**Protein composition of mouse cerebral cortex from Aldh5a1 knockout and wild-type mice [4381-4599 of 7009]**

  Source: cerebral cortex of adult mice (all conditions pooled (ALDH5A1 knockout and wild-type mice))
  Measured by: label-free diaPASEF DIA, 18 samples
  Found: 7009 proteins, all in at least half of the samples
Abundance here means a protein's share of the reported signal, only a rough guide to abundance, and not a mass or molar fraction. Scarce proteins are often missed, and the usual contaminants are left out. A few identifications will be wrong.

  Dgat1 (Diacylglycerol O-acyltransferase 1) [Q9Z2A7]  26 ppm
  Dock7 (Dedicator of cytokinesis protein 7) [Q8R1A4]  26 ppm
  Nup54 (Nuclear pore complex protein Nup54) [Q8BTS4]  26 ppm
  Fam151b (Protein FAM151B) [D3YUE4]  26 ppm
  Mindy1 (Ubiquitin carboxyl-terminal hydrolase MINDY-1) [Q76LS9]  26 ppm
  Aatk (Serine/threonine-protein kinase LMTK1) [Q80YE4]  26 ppm
  Ppm1g (Protein phosphatase 1G) [Q61074]  26 ppm
  Abca1 (Phospholipid-transporting ATPase ABCA1) [P41233]  26 ppm
  Elapor2 (Endosome/lysosome-associated apoptosis and autophagy regulator family member 2) [Q3UZV7]  26 ppm
  Arhgef18 (Rho guanine nucleotide exchange factor 18) [Q6P9R4]  26 ppm
  Otulin (Ubiquitin thioesterase otulin) [Q3UCV8]  26 ppm
  Grm4 (Metabotropic glutamate receptor 4) [Q68EF4]  26 ppm
  Tmem106b (Transmembrane protein 106B) [Q80X71]  26 ppm
  Ctbp2 (C-terminal-binding protein 2) [P56546]  26 ppm
  Cog5 (Conserved oligomeric Golgi complex subunit 5) [Q8C0L8]  26 ppm
  Rwdd2a (RWD domain-containing protein 2A) [Q9D9S3]  26 ppm
  Stard7 (StAR-related lipid transfer protein 7, mitochondrial) [Q8R1R3]  26 ppm
  Ccdc32 (Coiled-coil domain containing 32) [Q3UHY7]  26 ppm, seen in 17 of 18
  AW551984 (von Willebrand factor A domain-containing protein 5A) [Q8BGF0]  26 ppm
  Cul4a (Cullin-4A) [Q3TCH7]  26 ppm
  Fyttd1 (UAP56-interacting factor) [Q91Z49]  26 ppm
  Egln1 (Egl nine homolog 1) [Q91YE3]  26 ppm
  Cryzl2 (Quinone oxidoreductase-like protein 2) [Q3UNZ8]  26 ppm
  Akap1 (A-kinase anchor protein 1, mitochondrial) [O08715]  26 ppm
  Chd3 (Chromodomain helicase DNA binding protein 3) [B1AR17]  26 ppm
  Grk3 (G protein-coupled receptor kinase 3) [Q3UYH7]  26 ppm
  Gnpda2 (Glucosamine-6-phosphate deaminase 2) [Q9CRC9]  26 ppm
  Nup133 (Nuclear pore complex protein Nup133) [Q8R0G9]  26 ppm
  Mmp17 (Matrix metalloproteinase-17) [Q9R0S3]  26 ppm
  Coq5 (2-methoxy-6-polyprenyl-1,4-benzoquinol methylase, mitochondrial) [Q9CXI0]  26 ppm
  Diaph2 (Protein diaphanous homolog 2) [O70566]  26 ppm
  Nat14 (Probable N-acetyltransferase 14) [Q8BVG8]  26 ppm
  Plxdc2 (Plexin domain-containing protein 2) [Q9DC11]  26 ppm
  Rnf25 (E3 ubiquitin-protein ligase RNF25) [Q9QZR0]  26 ppm
  Erbin (Erbin) [Q80TH2]  26 ppm
  Nhlrc2 (NHL repeat-containing protein 2) [Q8BZW8]  26 ppm
  Mta3 (Metastasis-associated protein MTA3) [Q924K8]  26 ppm
  Ppox (Protoporphyrinogen oxidase) [P51175]  26 ppm
  Syap1 (Synapse-associated protein 1) [Q9D5V6]  26 ppm
  Exoc5 (Exocyst complex component 5) [Q3TPX4]  25 ppm
  Ryr3 (Ryanodine receptor 3) [A2AGL3]  25 ppm, seen in 17 of 18
  Kcmf1 (E3 ubiquitin-protein ligase KCMF1) [Q80UY2]  25 ppm
  Meak7 (MTOR-associated protein MEAK7) [Q8K0P3]  25 ppm
  Prune2 (Protein prune homolog 2) [Q52KR3]  25 ppm
  Fbxo7 (F-box only protein 7) [Q3U7U3]  25 ppm
  Klhl9 (Kelch-like protein 9) [Q6ZPT1]  25 ppm
  Apbb1 (Amyloid beta precursor protein binding family B member 1) [Q9QXJ1]  25 ppm
  Ergic2 (Endoplasmic reticulum-Golgi intermediate compartment protein 2) [Q9CR89]  25 ppm
  Hap1 (Huntingtin-associated protein 1) [O35668]  25 ppm, seen in 17 of 18
  Cox15 (Heme A synthase COX15) [Q8BJ03]  25 ppm
  Q9CYS6 (Uncharacterized protein C2orf72 homolog)  25 ppm
  Epn2 (Epsin-2) [Q8CHU3]  25 ppm
  Lgi3 (Leucine-rich repeat LGI family member 3) [Q8K406]  25 ppm
  Clvs2 (Clavesin-2) [Q8BG92]  25 ppm
  Arih1 (E3 ubiquitin-protein ligase ARIH1) [Q9Z1K5]  25 ppm
  Elp6 (Elongator complex protein 6) [Q8BK75]  25 ppm
  Arhgap5 (Rho GTPase-activating protein 5) [P97393]  25 ppm
  Lamb2 (Laminin subunit beta-2) [Q61292]  25 ppm
  Cyth3 (Cytohesin-3) [O08967]  25 ppm
  Ubap2 (Ubiquitin-associated protein 2) [Q91VX2]  25 ppm
  As3mt (Arsenite methyltransferase) [Q91WU5]  25 ppm
  Frmd7 (FERM domain-containing protein 7) [A2AD83]  25 ppm, seen in 13 of 18
  Thoc1 (THO complex subunit 1) [Q8R3N6]  25 ppm
  Tmem63c (Osmosensitive cation channel TMEM63C) [Q8CBX0]  25 ppm
  Scaper (S phase cyclin A-associated protein in the ER) [B2RXS3]  25 ppm
  Fgd1 (FYVE, RhoGEF and PH domain-containing protein 1) [P52734]  25 ppm
  Frmpd3 (FERM and PDZ domain containing 3) [A0A140LIW3]  25 ppm
  Erlec1 (Endoplasmic reticulum lectin 1) [Q8VEH8]  25 ppm
  Fam210a (Protein FAM210A) [Q8BGY7]  25 ppm
  Mib2 (E3 ubiquitin-protein ligase MIB2) [Q8R516]  25 ppm
  Slc7a10 (Asc-type amino acid transporter 1) [P63115]  25 ppm, seen in 17 of 18
  Trim33 (E3 ubiquitin-protein ligase TRIM33) [Q99PP7]  25 ppm
  Spock2 (Testican-2) [Q9ER58]  25 ppm
  Nelfcd (Negative elongation factor D) [Q922L6]  25 ppm
  Thoc2 (THO complex subunit 2) [B1AZI6]  25 ppm
  Cdk9 (Cyclin-dependent kinase 9) [Q99J95]  25 ppm
  Elac2 (Zinc phosphodiesterase ELAC protein 2) [Q80Y81]  25 ppm
  Etnk1 (Ethanolamine kinase 1) [Q9D4V0]  25 ppm
  Jam3 (Junctional adhesion molecule C) [Q9D8B7]  25 ppm
  Rmc1 (Regulator of MON1-CCZ1 complex) [Q8VC42]  25 ppm
  Shroom2 (Protein Shroom2) [A2ALU4]  25 ppm
  Gabrd (Gamma-aminobutyric acid receptor subunit delta) [P22933]  25 ppm, seen in 16 of 18
  Cuedc2 (CUE domain-containing protein 2) [Q9CXX9]  25 ppm
  Nt5e (5'-nucleotidase) [Q61503]  25 ppm
  Dpy19l1 (Protein C-mannosyl-transferase DPY19L1) [A6X919]  25 ppm
  Armh3 (Armadillo-like helical domain-containing protein 3) [Q6PD19]  25 ppm
  Cntnap5a (Contactin-associated protein like 5-1) [Q0V8T9]  25 ppm
  Apeh (Acylamino-acid-releasing enzyme) [Q8R146]  25 ppm
  Alg11 (GDP-Man:Man(3)GlcNAc(2)-PP-Dol alpha-1,2-mannosyltransferase) [Q3TZM9]  25 ppm
  Scfd1 (Sec1 family domain-containing protein 1) [Q8BRF7]  25 ppm
  Cdkn1b (Cyclin-dependent kinase inhibitor 1B) [P46414]  25 ppm
  Mrpl32 (Large ribosomal subunit protein bL32m) [Q9DCI9]  25 ppm
  Ephx1 (Epoxide hydrolase 1) [Q9D379]  25 ppm
  Mast1 (Microtubule-associated serine/threonine-protein kinase 1) [Q9R1L5]  25 ppm
  Psmd10 (26S proteasome non-ATPase regulatory subunit 10) [Q9Z2X2]  25 ppm
  Gtf2f2 (General transcription factor IIF subunit 2) [Q8R0A0]  25 ppm
  Pnkp (Bifunctional polynucleotide phosphatase/kinase) [Q9JLV6]  25 ppm
  Grb14 (Growth factor receptor-bound protein 14) [Q9JLM9]  25 ppm
  Eml4 (Echinoderm microtubule-associated protein-like 4) [Q3UMY5]  25 ppm
  Kcnip2 (A-type potassium channel modulatory protein KCNIP2) [Q9JJ69]  25 ppm
  Mms19 (MMS19 nucleotide excision repair protein homolog) [Q9D071]  25 ppm
  Gga2 (ADP-ribosylation factor-binding protein GGA2) [Q6P5E6]  25 ppm, seen in 17 of 18
  Ces1c (Carboxylesterase 1C) [P23953]  25 ppm
  Amigo1 (Amphoterin-induced protein 1) [Q80ZD8]  25 ppm
  Psmg1 (Proteasome assembly chaperone 1) [Q9JK23]  25 ppm
  Commd9 (COMM domain-containing protein 9) [Q8K2Q0]  25 ppm
  Alg1 (Chitobiosyldiphosphodolichol beta-mannosyltransferase) [Q921Q3]  25 ppm
  Rprd1b (Regulation of nuclear pre-mRNA domain-containing protein 1B) [Q9CSU0]  25 ppm
  Acan (Aggrecan core protein) [Q61282]  25 ppm
  Mrps12 (Small ribosomal subunit protein uS12m) [O35680]  25 ppm
  Cr1l (Complement component receptor 1-like protein) [Q64735]  25 ppm
  Gtf3c4 (General transcription factor 3C polypeptide 4) [Q8BMQ2]  25 ppm
  Tnfaip8l3 (Tumor necrosis factor alpha-induced protein 8-like protein 3) [Q3TBL6]  25 ppm, seen in 15 of 18
  Golga3 (Golgin A3) [E9QP99]  25 ppm
  Dhps (Deoxyhypusine synthase) [Q3TXU5]  25 ppm
  Sympk (Symplekin) [Q80X82]  25 ppm
  Trappc2l (Trafficking protein particle complex subunit 2-like protein) [Q9JME7]  25 ppm
  Mtpap (Poly(A) RNA polymerase, mitochondrial) [Q9D0D3]  25 ppm
  Tk2 (Thymidine kinase 2, mitochondrial) [Q9R088]  25 ppm, seen in 17 of 18
  Ttc5 (Tetratricopeptide repeat protein 5) [Q99LG4]  25 ppm
  Atg5 (Autophagy protein 5) [Q99J83]  25 ppm
  Rtl8b (CAAX box 1 homolog A (Human)) [Q9D1F0]  25 ppm, seen in 16 of 18
  Gale (UDP-glucose 4-epimerase) [Q8R059]  25 ppm
  Gabra5 (Gamma-aminobutyric acid receptor subunit alpha-5) [Q8BHJ7]  25 ppm
  Acot2 (Acyl-coenzyme A thioesterase 2, mitochondrial) [Q9QYR9]  25 ppm
  Fastkd2 (FAST kinase domain-containing protein 2, mitochondrial) [Q922E6]  25 ppm
  Lrrtm3 (Leucine-rich repeat transmembrane neuronal protein 3) [Q8BZ81]  25 ppm
  Spryd4 (SPRY domain-containing protein 4) [Q91WK1]  25 ppm
  Frmd4a (FERM domain-containing protein 4A) [Q8BIE6]  25 ppm
  Swap70 (Switch-associated protein 70) [Q6A028]  25 ppm
  Poglut1 (Protein O-glucosyltransferase 1) [Q8BYB9]  25 ppm
  Trim44 (Tripartite motif-containing protein 44) [Q9QXA7]  25 ppm, seen in 14 of 18
  Gla (Alpha-galactosidase A) [P51569]  25 ppm
  Igsf3 (Immunoglobulin superfamily member 3) [Q6ZQA6]  25 ppm
  Cth (Cystathionine gamma-lyase) [Q8VCN5]  25 ppm
  Cpt1c (Palmitoyl thioesterase CPT1C) [Q8BGD5]  25 ppm
  Cwf19l1 (CWF19-like protein 1) [Q8CI33]  25 ppm
  Saraf (Store-operated calcium entry-associated regulatory factor) [Q8R3Q0]  25 ppm
  Stau2 (Double-stranded RNA-binding protein Staufen homolog 2) [Q8CJ67]  25 ppm
  Rasa1 (Ras GTPase-activating protein 1) [E9PYG6]  25 ppm
  Dut (Deoxyuridine 5'-triphosphate nucleotidohydrolase) [Q9CQ43]  25 ppm
  Eif2b2 (Translation initiation factor eIF2B subunit beta) [Q99LD9]  25 ppm
  Tesc (Calcineurin B homologous protein 3) [Q9JKL5]  25 ppm
  Hbs1l (HBS1-like protein) [Q69ZS7]  25 ppm
  Sugp2 (SURP and G-patch domain-containing protein 2) [Q8CH09]  25 ppm
  Dpcd (Protein DPCD) [Q8BPA8]  25 ppm, seen in 15 of 18
  Wdr4 (tRNA (guanine-N(7)-)-methyltransferase non-catalytic subunit WDR4) [Q9EP82]  25 ppm, seen in 16 of 18
  Mcur1 (Mitochondrial calcium uniporter regulator 1) [Q9CXD6]  25 ppm, seen in 14 of 18
  Ppp1r12b (Protein phosphatase 1 regulatory subunit 12B) [Q8BG95]  25 ppm
  Chmp2b (Charged multivesicular body protein 2b) [Q8BJF9]  24 ppm
  Nup88 (Nuclear pore complex protein Nup88) [Q8CEC0]  24 ppm
  Dgkq (Diacylglycerol kinase theta) [Q6P5E8]  24 ppm
  Arl2 (ADP-ribosylation factor-like protein 2) [Q9D0J4]  24 ppm
  Rpa2 (Replication protein A 32 kDa subunit) [Q62193]  24 ppm
  Csnk1g3 (Casein kinase I isoform gamma-3) [Q8C4X2]  24 ppm
  Nop16 (Nucleolar protein 16) [Q9CPT5]  24 ppm
  Leo1 (RNA polymerase-associated protein LEO1) [Q5XJE5]  24 ppm
  Tenm4 (Teneurin-4) [Q3UHK6]  24 ppm
  Ptar1 (Protein prenyltransferase alpha subunit repeat containing 1) [E9QAB6]  24 ppm
  Rpp30 (Ribonuclease P protein subunit p30) [O88796]  24 ppm
  Faxc (Failed axon connections homolog) [Q3UMF9]  24 ppm
  Ubash3b (Ubiquitin-associated and SH3 domain-containing protein B) [Q8BGG7]  24 ppm
  Aar2 (Protein AAR2 homolog) [Q9D2V5]  24 ppm
  Fam20b (Glycosaminoglycan xylosylkinase) [Q8VCS3]  24 ppm
  Sos1 (Son of sevenless homolog 1) [Q62245]  24 ppm
  Kif3b (Kinesin-like protein KIF3B) [Q61771]  24 ppm
  Stambp (STAM-binding protein) [Q9CQ26]  24 ppm
  Ndufaf6 (NADH dehydrogenase (ubiquinone) complex I, assembly factor 6) [A2AIL4]  24 ppm
  Plppr5 (Phospholipid phosphatase-related protein type 5) [Q8BJ52]  24 ppm, seen in 17 of 18
  Ovca2 (Esterase OVCA2) [Q9D7E3]  24 ppm, seen in 16 of 18
  Antkmt (Adenine nucleotide translocase lysine N-methyltransferase) [Q501J2]  24 ppm
  Tor1a (Torsin-1A) [Q9ER39]  24 ppm
  Ntan1 (Protein N-terminal asparagine amidohydrolase) [Q64311]  24 ppm
  Ufsp1 (Ufm1-specific protease 1) [Q9CZP0]  24 ppm
  Serac1 (Protein SERAC1) [Q3U213]  24 ppm
  Plekha1 (Pleckstrin homology domain-containing family A member 1) [Q8BUL6]  24 ppm
  Stmn4 (Stathmin-4) [P63042]  24 ppm, seen in 17 of 18
  Ferry3 (FERRY endosomal RAB5 effector complex subunit 3) [Q91YN0]  24 ppm
  Pisd (Phosphatidylserine decarboxylase proenzyme, mitochondrial) [Q8BSF4]  24 ppm
  Txndc15 (Thioredoxin domain-containing protein 15) [Q6P6J9]  24 ppm, seen in 17 of 18
  Tor1aip2 (Torsin-1A-interacting protein 2) [Q8BYU6]  24 ppm, seen in 17 of 18
  Taf15 (TAF15 RNA polymerase II, TATA box binding protein (TBP)-associated factor) [Q8BQ46]  24 ppm
  Crlf3 (Cytokine receptor-like factor 3) [Q9Z2L7]  24 ppm
  Cnpy4 (Protein canopy homolog 4) [Q8BQ47]  24 ppm
  Mri1 (Methylthioribose-1-phosphate isomerase) [Q9CQT1]  24 ppm
  Rgs12 (Regulator of G-protein signaling 12) [Q8CGE9]  24 ppm
  Htatsf1 (17S U2 SnRNP complex component HTATSF1) [Q8BGC0]  24 ppm
  Smpd1 (Sphingomyelin phosphodiesterase) [Q04519]  24 ppm
  Xpr1 (Solute carrier family 53 member 1) [Q9Z0U0]  24 ppm
  Anxa4 (Annexin A4) [P97429]  24 ppm
  Hook1 (Protein Hook homolog 1) [Q8BIL5]  24 ppm
  Grik2 (Glutamate receptor ionotropic, kainate 2) [P39087]  24 ppm
  Fars2 (Phenylalanine--tRNA ligase, mitochondrial) [Q99M01]  24 ppm
  Arhgap21 (Rho GTPase-activating protein 21) [Q6DFV3]  24 ppm
  Tubb6 (Tubulin beta-6 chain) [Q922F4]  24 ppm, seen in 12 of 18
  Akt2 (RAC-beta serine/threonine-protein kinase) [Q60823]  24 ppm
  Prkcd (Protein kinase C delta type) [P28867]  24 ppm
  Nrp1 (Neuropilin-1) [P97333]  24 ppm
  Camk1g (Calcium/calmodulin-dependent protein kinase type 1G) [Q91VB2]  24 ppm
  Xrcc6 (X-ray repair cross-complementing protein 6) [P23475]  24 ppm
  Ranbp10 (Ran-binding protein 10) [Q6VN19]  24 ppm
  Bod1 (Biorientation of chromosomes in cell division protein 1) [Q5SQY2]  24 ppm
  Usp39 (Ubiquitin carboxyl-terminal hydrolase 39) [Q3TIX9]  24 ppm
  Mycbp2 (E3 ubiquitin-protein ligase MYCBP2) [Q7TPH6]  24 ppm
  Rnf170 (E3 ubiquitin-protein ligase RNF170) [Q8CBG9]  24 ppm
  Mterf2 (Transcription termination factor 2, mitochondrial) [Q8BKY8]  24 ppm
  Ngb (Neuroglobin) [Q9ER97]  24 ppm
  Bag3 (BAG family molecular chaperone regulator 3) [Q9JLV1]  24 ppm
  P4ha1 (Prolyl 4-hydroxylase subunit alpha-1) [Q60715]  24 ppm
  Cyp51a1 (Lanosterol 14-alpha demethylase) [Q8K0C4]  24 ppm
  Fbxl20 (F-box/LRR-repeat protein 20) [Q9CZV8]  24 ppm
  Gfpt1 (Glutamine--fructose-6-phosphate aminotransferase [isomerizing] 1) [P47856]  24 ppm
  Cfap36 (Cilia- and flagella-associated protein 36) [Q8C6E0]  24 ppm
  Gskip (GSK3B-interacting protein) [Q8BGR8]  24 ppm, seen in 17 of 18
  Pla2g6 (85/88 kDa calcium-independent phospholipase A2) [P97819]  24 ppm
  Poldip2 (Polymerase delta-interacting protein 2) [Q91VA6]  24 ppm
  Cpsf7 (Cleavage and polyadenylation specificity factor subunit 7) [Q8BTV2]  24 ppm
  Lrp11 (Low-density lipoprotein receptor-related protein 11) [Q8CB67]  24 ppm
  Gtpbp8 (GTP-binding protein 8) [Q9CY28]  24 ppm